# RHTO_01206 (Peroxisomal carrier protein, adenine nucleotide transporter) in Rhodotorula toruloides [M7WV72]

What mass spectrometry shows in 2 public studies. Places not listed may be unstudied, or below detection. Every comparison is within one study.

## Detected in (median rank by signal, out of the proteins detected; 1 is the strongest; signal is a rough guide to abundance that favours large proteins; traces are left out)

- cultured cells — rank 1700 of 3100 (1 study)

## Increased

- xylose vs glucose as sole carbon source — Rhodotorula toruloides CBS 14 cells grown in batch bioreactor cultures under nitrogen limitation — 1.8× (n=3)

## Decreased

- 120 h stationary phase vs 48 h exponential phase — Rhodotorula toruloides cells grown on xylose in batch bioreactors — 1.5× (n=3)